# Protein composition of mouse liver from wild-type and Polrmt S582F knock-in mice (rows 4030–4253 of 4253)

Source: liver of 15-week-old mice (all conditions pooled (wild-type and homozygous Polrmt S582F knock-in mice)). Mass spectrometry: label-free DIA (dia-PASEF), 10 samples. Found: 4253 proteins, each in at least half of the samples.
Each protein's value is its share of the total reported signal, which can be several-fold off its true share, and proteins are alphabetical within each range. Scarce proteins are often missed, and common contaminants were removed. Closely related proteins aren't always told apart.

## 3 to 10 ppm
Agap3 – Arf-GAP with GTPase, ANK repeat and PH domain-containing protein 3
Akap9 – A-kinase anchor protein 9
Akr1b7 – Aldo-keto reductase family 1 member B7
Alas2 – 5-aminolevulinate synthase, erythroid-specific, mitochondrial
Angptl3 – Angiopoietin-related protein 3
Ankrd27 – Ankyrin repeat domain-containing protein 27
Arhgap21 – Rho GTPase-activating protein 21
Arhgap23 – Rho GTPase-activating protein 23
Arhgef18 – Rho guanine nucleotide exchange factor 18
Arl6ip4 – ADP-ribosylation factor-like protein 6-interacting protein 4
Ash2l – Set1/Ash2 histone methyltransferase complex subunit ASH2
Ate1 – Arginyl-tRNA--protein transferase 1
Atp7b – Copper-transporting ATPase 2
Atp9b – Probable phospholipid-transporting ATPase IIB
Avl9 – Late secretory pathway protein AVL9 homolog
B4galt1 – Beta-1,4-galactosyltransferase 1
Bcr – Breakpoint cluster region protein
Brat1 – Integrator complex assembly factor BRAT1
Brd3 – Bromodomain-containing protein 3
Bysl – Bystin
Cab39l – Calcium-binding protein 39-like
Camk2g – Calcium/calmodulin-dependent protein kinase type II subunit gamma
Casc3 – Protein CASC3
Cavin3 – Caveolae-associated protein 3
Cdkal1 – Threonylcarbamoyladenosine tRNA methylthiotransferase
Chmp7 – Charged multivesicular body protein 7
Cirbp – Cold-inducible RNA-binding protein
Ckap4 – Cytoskeleton-associated protein 4
Clasp2 – CLIP-associating protein 2
Coq8b – Atypical kinase COQ8B, mitochondrial
Cryab – Alpha-crystallin B chain
Ctu2 – Cytoplasmic tRNA 2-thiolation protein 2
Cul4b – Cullin-4B
Cyb5d2 – Neuferricin
Cyp4f3 – Cytochrome P450 4F3
Cyp7a1 – Cytochrome P450 7A1
Dcaf7 – DDB1- and CUL4-associated factor 7
Ddx18 – ATP-dependent RNA helicase DDX18
Ddx27 – Probable ATP-dependent RNA helicase DDX27
Ddx56 – Probable ATP-dependent RNA helicase DDX56
Dnajc10 – DnaJ homolog subfamily C member 10
Dnajc28 – DnaJ homolog subfamily C member 28
Dnm3 – Dynamin-3
Dock1 – Dedicator of cytokinesis protein 1
Dpp8 – Dipeptidyl peptidase 8
Dyrk1a – Dual specificity tyrosine-phosphorylation-regulated kinase 1A
Dysf – Dysferlin
Elmo3 – Engulfment and cell motility protein 3
Epb42 – Protein 4.2
Ermp1 – Endoplasmic reticulum metallopeptidase 1
Exoc2 – Exocyst complex component 2
Fadd – FAS-associated death domain protein
Fads6 – Fatty acid desaturase 6
Fgl1 – Fibrinogen-like protein 1
Fndc3b – Fibronectin type III domain-containing protein 3B
Fuca1 – Tissue alpha-L-fucosidase
Garem1 – GRB2-associated and regulator of MAPK protein
Gatb – Glutamyl-tRNA(Gln) amidotransferase subunit B, mitochondrial
Gbp2 – Guanylate-binding protein 2
Ghdc – GH3 domain-containing protein
Ghr – Growth hormone receptor
Gimd1 – GTPase IMAP family member GIMD1
Git2 – ARF GTPase-activating protein GIT2
Gnaq – Guanine nucleotide-binding protein G(q) subunit alpha
Homer1 – Homer protein homolog 1
Hspa12a – Heat shock 70 kDa protein 12A
Hyal1 – Hyaluronidase-1
Hyal2 – Hyaluronidase-2
Ifit1 – Antiviral innate immune response effector IFIT1
Inpp5f – Phosphatidylinositide phosphatase SAC2
Insr – Insulin receptor
Ints1 – Integrator complex subunit 1
IntS13 – Integrator complex subunit 13
Irf5 – Interferon regulatory factor 5
Irs1 – Insulin receptor substrate 1
Itga9 – Integrin alpha-9
Itgb2 – Integrin beta-2
Itgb5 – Integrin beta-5
Iws1 – Protein IWS1 homolog
Keap1 – Kelch-like ECH-associated protein 1
Lsp1 – Lymphocyte-specific protein 1
Lyar – Cell growth-regulating nucleolar protein
Marcks – Myristoylated alanine-rich C-kinase substrate
Mcur1 – Mitochondrial calcium uniporter regulator 1
Met – Hepatocyte growth factor receptor
Mgat2 – Alpha-1,6-mannosyl-glycoprotein 2-beta-N-acetylglucosaminyltransferase
Minpp1 – Multiple inositol polyphosphate phosphatase 1
Mkln1 – Muskelin
Mme – Neprilysin
Mmgt1 – ER membrane protein complex subunit 5
Mpo – Myeloperoxidase
Mrpl10 – Large ribosomal subunit protein uL10m
Mrto4 – mRNA turnover protein 4 homolog
Msh6 – DNA mismatch repair protein Msh6
Msmo1 – Methylsterol monooxygenase 1
Mtm1 – Myotubularin
Ncoa2 – Nuclear receptor coactivator 2
Ncor1 – Nuclear receptor corepressor 1
Ngef – Ephexin-1
Noc2l – Nucleolar complex protein 2 homolog
Notch2 – Neurogenic locus notch homolog protein 2
Npl – N-acetylneuraminate lyase
Nrp1 – Neuropilin-1
Nt5dc1 – 5'-nucleotidase domain-containing protein 1
Nup160 – Nuclear pore complex protein Nup160
Osbpl8 – Oxysterol-binding protein-related protein 8
Pald1 – Paladin
Pank4 – 4'-phosphopantetheine phosphatase
Pcf11 – Pre-mRNA cleavage complex 2 protein Pcf11
Pex13 – Peroxisomal membrane protein PEX13
Pik3ca – Phosphatidylinositol 4,5-bisphosphate 3-kinase catalytic subunit alpha isoform
Pja1 – E3 ubiquitin-protein ligase Praja-1
Pkp4 – Plakophilin-4
Plcb1 – 1-phosphatidylinositol 4,5-bisphosphate phosphodiesterase beta-1
Plod1 – Procollagen-lysine,2-oxoglutarate 5-dioxygenase 1
Pnkd – Probable thioesterase PNKD
Ppfia2 – Liprin-alpha-2
Ppfibp1 – Liprin-beta-1
Ppp1r2 – Protein phosphatase inhibitor 2
Ppp4c – Serine/threonine-protein phosphatase 4 catalytic subunit
Pqbp1 – Polyglutamine-binding protein 1
Proser2 – Proline and serine-rich protein 2
Ptcd2 – Pentatricopeptide repeat-containing protein 2, mitochondrial
Pygm – Glycogen phosphorylase, muscle form
Qrsl1 – Glutamyl-tRNA(Gln) amidotransferase subunit A, mitochondrial
Rab32 – Ras-related protein Rab-32
Rabl6 – Rab-like protein 6
Rbbp6 – E3 ubiquitin-protein ligase RBBP6
Rbfox2 – RNA binding protein fox-1 homolog 2
Rbm27 – RNA-binding protein 27
Rcbtb2 – RCC1 and BTB domain-containing protein 2
Renbp – N-acylglucosamine 2-epimerase
Rhob – Rho-related GTP-binding protein RhoB
Rictor – Rapamycin-insensitive companion of mTOR
Rmnd1 – Required for meiotic nuclear division protein 1 homolog
Rnf170 – E3 ubiquitin-protein ligase RNF170
Rnf2 – E3 ubiquitin-protein ligase RING2
Rnf40 – E3 ubiquitin-protein ligase BRE1B
Rngtt – mRNA-capping enzyme
Rock2 – Rho-associated protein kinase 2
Rpap3 – RNA polymerase II-associated protein 3
Serpina6 – Corticosteroid-binding globulin
Serpinb1a – Leukocyte elastase inhibitor A
Sgf29 – SAGA-associated factor 29
Sh3d19 – SH3 domain-containing protein 19
Sigirr – Single Ig IL-1-related receptor
Slc30a7 – Zinc transporter 7
Smchd1 – Structural maintenance of chromosomes flexible hinge domain-containing protein 1
Snrpb2 – U2 small nuclear ribonucleoprotein B''
Sp100 – Nuclear autoantigen Sp-100
Sptlc2 – Serine palmitoyltransferase 2
St6gal1 – Beta-galactoside alpha-2,6-sialyltransferase 1
Stab1 – Stabilin-1
Stra6l – Stimulated by retinoic acid gene 6 protein-like
Stx18 – Syntaxin-18
Stxbp5 – Syntaxin-binding protein 5
Sun2 – SUN domain-containing protein 2
Sympk – Symplekin
Tars3 – Threonine--tRNA ligase 2, cytoplasmic
Tbl3 – Transducin beta-like protein 3
Tfip11 – Tuftelin-interacting protein 11
Tfrc – Transferrin receptor protein 1
Thoc2 – THO complex subunit 2
Tm9sf2 – Transmembrane 9 superfamily member 2
Tmed3 – Transmembrane emp24 domain-containing protein 3
Tmem129 – E3 ubiquitin-protein ligase TM129
Tmprss6 – Transmembrane protease serine 6
Tnrc6b – Trinucleotide repeat-containing gene 6B protein
Tomm6 – Mitochondrial import receptor subunit TOM6 homolog
Trappc2 – Trafficking protein particle complex subunit 2
Trmt1l – tRNA (guanine(27)-N(2))-dimethyltransferase
Ttc7a – Tetratricopeptide repeat protein 7A
Ube2f – NEDD8-conjugating enzyme UBE2F
Ubxn7 – UBX domain-containing protein 7
Uevld – Ubiquitin-conjugating enzyme E2 variant 3
Usp25 – Ubiquitin carboxyl-terminal hydrolase 25
Usp40 – Ubiquitin carboxyl-terminal hydrolase 40
Utp4 – U3 small nucleolar RNA-associated protein 4 homolog
Vps11 – Vacuolar protein sorting-associated protein 11 homolog
Vps13a – Intermembrane lipid transfer protein VPS13A
Vps18 – Vacuolar protein sorting-associated protein 18 homolog
Vrk2 – Serine/threonine-protein kinase VRK2
Wars2 – Tryptophan--tRNA ligase, mitochondrial
Wdr12 – Ribosome biogenesis protein WDR12
Wdr46 – WD repeat-containing protein 46
Wdr55 – WD repeat-containing protein 55
Zcchc8 – Zinc finger CCHC domain-containing protein 8
Zgpat – Zinc finger CCCH-type with G patch domain-containing protein
Znf330 – Zinc finger protein 330
Znf593 – Zinc finger protein 593

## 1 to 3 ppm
Arfgef1 – Brefeldin A-inhibited guanine nucleotide-exchange protein 1
Arhgap42 – Rho GTPase-activating protein 42
Cnrip1 – CB1 cannabinoid receptor-interacting protein 1
Cyrib – CYFIP-related Rac1 interactor B
Dapk1 – Death-associated protein kinase 1
F13a1 – Coagulation factor XIII A chain
Gle1 – mRNA export factor GLE1
Glrx2 – Glutaredoxin-2, mitochondrial
Grpel2 – GrpE protein homolog 2, mitochondrial
Habp2 – Factor VII-activating protease
Il16 – Pro-interleukin-16
Ints4 – Integrator complex subunit 4
Kctd21 – BTB/POZ domain-containing protein KCTD21
Lrsam1 – E3 ubiquitin-protein ligase LRSAM1
Ltn1 – E3 ubiquitin-protein ligase listerin
Man1a2 – Mannosyl-oligosaccharide 1,2-alpha-mannosidase IB
Mapda – N6-Methyl-AMP deaminase
Mrps14 – Small ribosomal subunit protein uS14m
Naa35 – N-alpha-acetyltransferase 35, NatC auxiliary subunit
Nop9 – Nucleolar protein 9
P01807 – Ig heavy chain V region X44
P18525 – Ig heavy chain V region 5-84
Pcolce – Procollagen C-endopeptidase enhancer 1
Pde4c – 3',5'-cyclic-AMP phosphodiesterase 4C
Pigs – GPI-anchor transamidase component PIGS
Pltp – Phospholipid transfer protein
Pnpla6 – Patatin-like phospholipase domain-containing protein 6
Rbm19 – Probable RNA-binding protein 19
Sqle – Squalene monooxygenase
Taf9 – Transcription initiation factor TFIID subunit 9
Tbce – Tubulin-specific chaperone E
Trim26 – Tripartite motif-containing protein 26
Tsc1 – Hamartin
Vps33a – Vacuolar protein sorting-associated protein 33A